## Nyap1, Neuronal tyrosine-phosphorylated phosphoinositide-3-kinase adapter 1, Mus musculus

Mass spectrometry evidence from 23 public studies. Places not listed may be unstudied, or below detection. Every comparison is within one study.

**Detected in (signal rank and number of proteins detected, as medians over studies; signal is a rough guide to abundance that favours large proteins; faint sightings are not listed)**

- primary neurons — #2200 of 9200 (1 study)
- prefrontal cortex — #3600 of 6400 (1 study)
- brain — #4300 of 8300 (5 studies, 3300 to 5500)
- hippocampus — #4100 of 6900 (6 studies, 2400 to 5200)
- cerebral cortex — #4100 of 7000 (5 studies, 3800 to 4500)
- striatum — #5000 of 8800 (1 study)
- thalamus — #5000 of 8800 (1 study)
- hippocampal neurons — #5100 of 8000 (1 study)
- kidney — #7000 of 11000 (1 study)
- liver — #7200 of 11000 (1 study)

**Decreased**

- 4 weeks vs 1 week of age, in brain of C57BL/6J mice: 2.4× (n=9)

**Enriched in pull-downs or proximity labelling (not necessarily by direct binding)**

- PSD95 turboID vs cytosolic turboID, in streptavidin pull-downs of biotinylated proteins from mouse cortical neurons: 2.2× (n=2)
- PSD95 turboID vs no turboID, in streptavidin pull-downs of biotinylated proteins from mouse cortical neurons: quantified only in PSD95 turboID (n=2)
- β23-mCherry pull-down vs mCherry alone, in anti-mCherry immunoprecipitates from lentivirally transduced primary cortical neurons of mouse embryos cultured in vitro: quantified only in β23 bait (n=4)
- PSD95 intrabody-TurboID vs control TurboID, wild-type mice, 1 month, in biotinylated proteins captured from hippocampal CA1 pyramidal neurons of mice: 6× (n=4)
- PSD95 intrabody-TurboID vs control TurboID, AppNL-G-F mice, 1 month, in biotinylated proteins captured from hippocampal CA1 pyramidal neurons of mice: 5.1× (n=4)
- PSD95 intrabody-TurboID vs control TurboID, wild-type mice, 6 months, in biotinylated proteins captured from hippocampal CA1 pyramidal neurons of mice: 5.3× (n=4)
- PSD95 intrabody-TurboID vs control TurboID, AppNL-G-F mice, 6 months, in biotinylated proteins captured from hippocampal CA1 pyramidal neurons of mice: 5× (n=4); this study has 4 more such comparisons
- PSD-targeted TurboID vs no TurboID, in streptavidin pull-downs from somatosensory cortex of Tlx3-Cre mice (layer 5 IT neurons): quantified only in Tlx3 PSD (n=2)
- PSD-targeted TurboID vs cytoplasmic TurboID, in streptavidin pull-downs from somatosensory cortex of Tlx3-Cre mice (layer 5 IT neurons): 3.4× (n=3)
- PSD-targeted TurboID vs no TurboID, in streptavidin pull-downs from somatosensory cortex of Sim1-Cre mice (layer 5 PT neurons): quantified only in Sim1 PSD (n=2)
- PSD-targeted TurboID vs cytoplasmic TurboID, in streptavidin pull-downs from somatosensory cortex of Sim1-Cre mice (layer 5 PT neurons): 3.2× (n=3)

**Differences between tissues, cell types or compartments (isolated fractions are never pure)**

- kidney vs brain, in Mus musculus: 2.1× lower (n=2)
- liver vs brain, in Mus musculus: 2.4× lower (n=2)

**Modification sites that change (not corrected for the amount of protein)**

- T312 phosphorylation (Q6PFX7): TrkC D240A;D242A knock-in vs wild type, in hippocampus of 4-week-old mice: 1.5× higher (n=4)